## SERPINB11 – Serpin B11, Homo sapiens [F5GWT8]

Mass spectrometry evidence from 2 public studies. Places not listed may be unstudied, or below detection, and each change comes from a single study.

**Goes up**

• day 4 of differentiation vs day 0 iPSCs [human Ff-I01 iPSCs differentiated into hepatocyte-like cells in 2D culture]: 6.8-fold (n=2)
• day 7 of differentiation vs day 0 iPSCs [human Ff-I01 iPSCs differentiated into hepatocyte-like cells in 2D culture]: 14-fold (n=3)
• day 9 of differentiation vs day 0 iPSCs [human Ff-I01 iPSCs differentiated into hepatocyte-like cells in 2D culture]: 23-fold (n=3)
• day 11 of differentiation vs day 0 iPSCs [human Ff-I01 iPSCs differentiated into hepatocyte-like cells in 2D culture]: 7.2-fold (n=3)
• day 13 of differentiation vs day 0 iPSCs [human Ff-I01 iPSCs differentiated into hepatocyte-like cells in 2D culture]: 8.8-fold (n=3)

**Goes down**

• riboflavin-deficient vs 1 µM riboflavin medium, 144 h [human A375 melanoma cells]: quantified only in riboflavin 144 h (n=5)